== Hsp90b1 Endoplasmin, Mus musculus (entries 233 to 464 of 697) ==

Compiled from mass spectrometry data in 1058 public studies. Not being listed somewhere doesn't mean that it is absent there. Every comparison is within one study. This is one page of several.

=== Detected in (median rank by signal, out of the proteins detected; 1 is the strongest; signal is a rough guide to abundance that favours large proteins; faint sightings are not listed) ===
- suprachiasmatic nucleus | #66 of 1500 (1 study)
- T cells | #120 of 5100 (4 studies, 79 to 170)
- colon tuft cells | #51 of 830 (1 study)
- epididymal white adipose tissue | #120 of 4600 (4 studies, 51 to 560)
- cecal submucosal edema | #84 of 2100 (1 study)
- embryonic cerebral cortex | #150 of 6200 (2 studies, 62 to 230)
- cerebral microvessels | #90 of 2300 (1 study)
- abscess interface (Mus musculus with Staphylococcus aureus) | #88 of 2200 (1 study)
- forebrain | #130 of 4700 (2 studies, 13 to 240)
- bone marrow | #97 of 2600 (5 studies, 52 to 130)
- cortico-hippocampal neurons | #120 of 3800 (1 study)
- J774A.1 macrophages | #19 of 98 (1 study)
- dendritic cells | #46 of 560 (1 study)
- iKras PDAC cells | #140 of 5100 (1 study)
- kidney | #140 of 4800 (28 studies, middle half 86 to 220)
- primary neurons | #140 of 5000 (2 studies, 120 to 160)
- mixed forebrain culture | #120 of 3300 (1 study)
- circle of Willis | #130 of 4000 (1 study)
- embryonic heart ventricle | #48 of 500 (1 study)
- LSK hematopoietic stem and progenitor cells | #84 of 1500 (1 study)
- subcutaneous adipose tissue | #170 of 6200 (2 studies, 130 to 210)
- aorta | #120 of 2800 (6 studies, 84 to 160)
- retina | #120 of 3000 (16 studies, middle half 76 to 170)
- glomerulus | #140 of 4200 (5 studies, 39 to 270)
- sciatic nerve | #170 of 5500 (6 studies, 51 to 690)
- aortic arch | #94 of 1700 (3 studies, 36 to 120)
- Hoxb8-derived neutrophils | #140 of 3900 (1 study)
- subcutaneous white adipose tissue | #180 of 5900 (2 studies, 160 to 200)
- induced regulatory T cells | #140 of 3800 (1 study)
- CD4+ T cells | #180 of 6100 (9 studies, middle half 100 to 280)
- cochlea | #85 of 1300 (1 study)
- neural retina | #190 of 6200 (2 studies, 140 to 240)
- marginal zone B cells | #170 of 4900 (1 study)
- right atrium | #180 of 5500 (2 studies, 170 to 200)
- splenic marginal zone B cells | #170 of 4900 (1 study)
- gonadal white adipose tissue | #80 of 1000 (1 study)
- small cell lung cancer cells | #190 of 5700 (1 study)
- preMegE bone marrow progenitors | #160 of 4200 (1 study)
- Pfa1 cells | #160 of 4100 (1 study)
- left atrium | #180 of 5300 (2 studies, 160 to 210)
- hippocampal slice culture | #110 of 1800 (1 study)
- heart endothelial cells | #73 of 820 (1 study)
- gonadal adipose tissue | #200 of 6400 (1 study)
- midbrain | #180 of 5100 (1 study)
- intestinal crypts | #160 of 3800 (2 studies, 120 to 200)
- preCFU-E bone marrow progenitors | #180 of 4400 (1 study)
- prefrontal cortex | #200 of 5600 (4 studies, 61 to 270)
- intestinal dendritic cells | #66 of 580 (1 study)
- renal proximal tubule cells | #120 of 2000 (1 study)
- mammary tumor cells | #150 of 2800 (2 studies, 43 to 260)
- skeletal muscle endothelial cells | #83 of 810 (1 study)
- Hepa 1-6 cells | #230 of 6100 (2 studies, 53 to 400)
- ear dermis | #130 of 2000 (1 study)
- activated CD4+ T cells | #200 of 4600 (2 studies, 140 to 270)
- hippocampal neurons | #260 of 7300 (2 studies, 100 to 410)
- blood myeloid cells | #240 of 6000 (1 study)
- neural progenitor cells | #150 of 2400 (3 studies, 26 to 160)
- synovial fluid | #140 of 2000 (1 study)
- J774A.1 cells (Mus musculus with Mycobacterium smegmatis) | #64 of 430 (1 study)
- paw skin | #260 of 6900 (2 studies, 230 to 290)
- bone marrow-derived macrophages (Mus musculus with Mycobacterium avium) | #150 of 2100 (1 study)
- cultured hippocampal neurons | #220 of 4400 (1 study)
- RIL-175 cells | #140 of 1900 (1 study)
- reticulocytes | #150 of 2000 (1 study)
- aortic root | #170 of 2400 (1 study)
- bone marrow myeloid cells | #58 of 300 (1 study)
- spleen T cells | #200 of 3300 (1 study)
- astrocytes | #300 of 6800 (2 studies, 99 to 490)
- cerebral cortex | #240 of 4400 (16 studies, middle half 200 to 340)
- pancreatic cancer organoids | #260 of 5100 (1 study)
- cornea | #120 of 1000 (2 studies, 76 to 160)
- hippocampal CA pyramidal cell layer | #230 of 3800 (1 study)
- adipose tissue | #310 of 6500 (1 study)
- naive CD8+ T cells | #260 of 4700 (2 studies, 190 to 340)
- brain | #260 of 4400 (47 studies, middle half 150 to 380)
- bone marrow stromal cells | #110 of 800 (1 study)
- dentate gyrus granule cell layer | #240 of 3700 (1 study)
- intestinal villus | #120 of 1000 (1 study)
- Pfa1 embryonic fibroblasts | #190 of 1900 (1 study)
- rectus femoris muscle | #230 of 2700 (1 study)
- cone photoreceptors | #150 of 1100 (1 study)
- ventral tegmental area | #250 of 3200 (1 study)
- brown adipose tissue | #240 of 3000 (10 studies, middle half 220 to 340)
- splenic CD4+ T cells | #180 of 1700 (1 study)
- humerus | #70 of 240 (1 study)
- left ventricle | #310 of 4600 (7 studies, 180 to 1900)
- right ventricle | #310 of 4800 (4 studies, 280 to 1900)
- superior mesenteric artery | #220 of 2400 (1 study)
- kidney cortex | #190 of 1700 (2 studies, 130 to 250)
- femur | #290 of 3700 (2 studies, 61 to 510)
- hypothalamus | #280 of 3600 (8 studies, middle half 260 to 320)
- thalamus | #340 of 5200 (2 studies, 210 to 480)
- cerebellum | #290 of 3500 (12 studies, middle half 170 to 340)
- hippocampus | #320 of 4100 (49 studies, middle half 240 to 400)
- olfactory bulb | #300 of 3600 (3 studies, 160 to 350)
- quadriceps muscle | #280 of 3100 (3 studies, 260 to 420)
- heart infarct border zone | #290 of 2900 (1 study)
- heart | #310 of 3300 (40 studies, middle half 220 to 400)
- striatum | #370 of 4700 (11 studies, middle half 300 to 400)
- intestinal crypt (Paneth cell-enriched) | #170 of 1000 (1 study)
- tendon | #260 of 2300 (3 studies, 80 to 360)
- dentate gyrus | #340 of 3800 (2 studies, 210 to 480)
- cornea (Mus musculus with Homo sapiens) | #160 of 830 (1 study)
- spinal cord | #320 of 3300 (6 studies, 180 to 590)
- corpus callosum | #410 of 5100 (2 studies, 310 to 520)
- muscle | #270 of 2200 (2 studies, 260 to 280)
- tear fluid | #210 of 1300 (2 studies, 160 to 260)
- PMJ2-R cells | #110 of 370 (1 study)
- heart left ventricle | #300 of 2500 (8 studies, middle half 160 to 360)
- kidney tubules | #460 of 6100 (2 studies, 140 to 790)
- Renca cells | #190 of 920 (1 study)
- lens fiber cells | #300 of 2300 (1 study)
- carotid artery | #110 of 300 (1 study)
- flexor digitorum brevis muscle | #270 of 1700 (1 study)
- skeletal muscle | #370 of 2800 (15 studies, middle half 240 to 600)
- saliva | #370 of 2700 (1 study)
- medial prefrontal cortex | #350 of 2400 (1 study)
- rod photoreceptors | #240 of 1100 (1 study)
- bronchoalveolar lavage fluid | #320 of 1900 (2 studies, 120 to 530)
- middle cerebral artery | #250 of 1100 (1 study)
- intestinal smooth muscle | #230 of 960 (1 study)
- skeletal muscle fibers | #310 of 1700 (2 studies, 280 to 330)
- naive CD4+ T cells | #450 of 3500 (4 studies, 260 to 550)
- cardiomyocytes | #300 of 1600 (4 studies, 220 to 600)
- nucleus accumbens | #320 of 1700 (4 studies, 210 to 470)
- extensor digitorum longus muscle | #320 of 1600 (1 study)
- motor cortex | #380 of 2100 (1 study)
- frontal cortex | #550 of 4200 (3 studies, 380 to 600)
- soleus muscle | #440 of 2700 (7 studies, 300 to 620)
- cortex | #440 of 2500 (5 studies, 210 to 580)
- myeloid-derived suppressor cells | #160 of 340 (1 study)
- amniotic fluid | #210 of 530 (1 study)
- muscle-tendon junction | #550 of 3400 (1 study)
- small mesenteric artery | #330 of 1100 (1 study)
- medial forebrain bundle | #390 of 1500 (1 study)
- ventral mesencephalon | #390 of 1500 (1 study)
- ascites | #400 of 1500 (2 studies, 330 to 480)
- blood serum | #310 of 840 (3 studies, 280 to 540)
- gastrocnemius muscle | #640 of 3400 (4 studies, 330 to 780)
- triceps brachii muscle | #490 of 2000 (1 study)
- peripheral nerve | #630 of 2900 (1 study)
- tibialis anterior muscle | #530 of 1900 (4 studies, 310 to 650)
- caudate putamen | #460 of 1500 (1 study)
- blood plasma | #380 of 900 (8 studies, middle half 290 to 410)
- cerebrospinal fluid | #470 of 1100 (7 studies, 270 to 720)
- cecal contents (microbial community with Mus musculus) | #680 of 1800 (1 study)
- urine | #1300 of 2000 (1 study)
- hippocampal graft (Homo sapiens with Mus musculus) | #2800 of 7600 (1 study)
- mammary xenograft tumor (Homo sapiens with Mus musculus) | #3900 of 8100 (1 study)

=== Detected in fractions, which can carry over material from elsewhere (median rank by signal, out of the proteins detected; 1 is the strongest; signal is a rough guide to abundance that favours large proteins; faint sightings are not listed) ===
- mesothelial cells, membranes | #1 of 6000 (1 study)
- embryonic fibroblasts, membranes | #2 of 3700 (1 study)
- small intestinal epithelial cells, membranes | #5 of 6400 (1 study)
- hepatic stellate cells, membranes | #4 of 3900 (1 study)
- cancer-associated fibroblasts, culture medium | #5 of 3400 (1 study)
- J774 macrophages, light membranes | #6 of 3100 (1 study)
- placenta, extracellular vesicles | #4 of 1200 (1 study)
- primary myoblasts, cytoplasm | #8 of 3800 (1 study)
- splenic dendritic cells, intracellular compartment | #5 of 1500 (1 study)
- bone marrow, membranes | #13 of 8500 (1 study)
- primary hepatocytes, insoluble fraction | #9 of 2200 (1 study)
- hepatic stellate cells, cytosol | #11 of 3100 (1 study)
- pancreas, soluble fraction | #13 of 4000 (1 study)
- E0771 LM2 cells, plasma membrane | #21 of 3300 (1 study)
- bone marrow-derived dendritic cells, phagosomes | #19 of 2300 (1 study)
- C2C12 cells, cytoplasm | #40 of 6900 (1 study)
- testis, 80S ribosomes | #20 of 1400 (1 study)
- lung, extracellular vesicles | #28 of 2600 (1 study)
- bone marrow-derived macrophages, phagosomes | #26 of 2100 (1 study)
- liver, post-nuclear supernatant | #37 of 3800 (1 study)
- primary hepatocytes, culture medium | #32 of 2900 (1 study)
- RAW264.7 cells, extracellular vesicles | #19 of 930 (1 study)
- small intestinal epithelial cells, cytosol | #47 of 4900 (1 study)
- brain endothelial cells, extracellular vesicles | #49 of 4900 (1 study)
- kidney, extracted fraction | #34 of 2300 (1 study)
- intestinal organoids, mitochondria | #39 of 2700 (1 study)
- mesothelial cells, cytosol | #51 of 4200 (1 study)
- adipocytes, extracellular vesicles | #34 of 1800 (1 study)
- GT1-7 cells, mitochondria | #48 of 3400 (1 study)
- liver, cytoplasm | #70 of 6600 (1 study)
- embryonic stem cells, cytosol | #51 of 3300 (1 study)
- MC3T3-E1 osteoblasts, extracellular vesicles | #24 of 650 (1 study)
- Neuro-2a cells, soluble fraction | #37 of 1300 (1 study)
- GT1-7 cells, light organelle pellet | #62 of 3500 (1 study)
- cerebral cortex, synaptosomes | #84 of 6400 (2 studies, 75 to 93)
- lung, soluble fraction | #48 of 1900 (1 study)
- cerebral cortex, cytosol | #100 of 8200 (1 study)
- SCLC cells, extracellular vesicles | #56 of 2300 (1 study)
- bone marrow c-Kit+ cells, culture medium | #40 of 1000 (1 study)
- brown adipocytes, mitochondria | #73 of 3200 (1 study)
- brain microvessels, microvascular fragments | #120 of 9100 (1 study)
- hippocampus, cytosol | #130 of 7800 (1 study)
- MH-S cells, extracellular vesicles | #97 of 4300 (1 study)
- embryonic fibroblasts, cell surface | #48 of 970 (2 studies, 34 to 62)
- 3T3-J2 fibroblasts, culture medium | #51 of 1100 (1 study)
- pancreas, peptide fraction (molecular weight cut-off filtrate) | #36 of 510 (1 study)
- liver, nucleus | #86 of 2800 (1 study)
- mouse embryonic fibroblasts, extracellular vesicles | #33 of 380 (1 study)
- dental epithelium, cytoplasm | #49 of 790 (1 study)
- 8661 pancreatic cancer cells, culture medium | #93 of 2600 (1 study)
- heart left ventricle, soluble fraction | #120 of 3800 (1 study)
- lung, insoluble fraction | #84 of 2000 (1 study)
- liver, mitochondria | #81 of 1800 (8 studies, middle half 46 to 100)
- retina photoreceptor segments, photoreceptor segments | #100 of 3000 (1 study)
- liver, extracellular matrix | #100 of 2800 (1 study)
- embryonic stem cells, cell surface | #63 of 1000 (1 study)
- retina outer nuclear layer, outer nuclear layer | #110 of 3200 (1 study)
- brain, membranes | #130 of 3900 (3 studies, 110 to 300)
- retina, membranes | #130 of 4200 (1 study)
- brain, synaptic vesicles | #120 of 3100 (1 study)
- brain, extracellular vesicles | #86 of 1700 (4 studies, 41 to 280)
- cortical cultures, culture medium (Mus musculus with Human alphaherpesvirus 1) | #110 of 2600 (1 study)
- frontal cortex, synaptosomes | #120 of 3000 (1 study)
- kidney, integral membranes | #92 of 1700 (1 study)
- dermal fibroblasts, culture medium | #75 of 1200 (2 studies, 63 to 87)
- lung, nuclear extract | #190 of 7400 (1 study)
- brain, nucleus | #120 of 3100 (1 study)
- lung, integral membranes | #100 of 2200 (1 study)
- hippocampus, synaptosomes | #140 of 3900 (6 studies, 82 to 630)
- tail tendon, soluble fraction | #120 of 2600 (1 study)
- bone marrow neutrophils, neutrophil extracellular traps (Mus musculus with SFTS virus) | #150 of 4200 (1 study)
- induced regulatory T cells, cell surface | #110 of 2400 (1 study)
- liver, extracellular vesicles | #87 of 1400 (1 study)
- T-cell blasts, exosomes | #130 of 3100 (1 study)
- 9091 pancreatic cancer cells, culture medium | #120 of 2700 (1 study)
- stem cells, chromatin | #160 of 4300 (1 study)
- fibroblasts, culture medium | #110 of 1900 (2 studies, 88 to 140)
- liver, ribosomes | #43 of 280 (1 study)
- embryonic fibroblasts, cytoplasm | #120 of 2000 (1 study)
- iKras PDAC cells, OOPS organic phase | #140 of 2600 (1 study)
- iKras PDAC cells, RNA-bound proteins (OOPS interface) | #120 of 2200 (1 study)
- 4T1 cells, big extracellular vesicles | #67 of 620 (1 study)
- cortical cultures, culture medium | #140 of 2500 (1 study)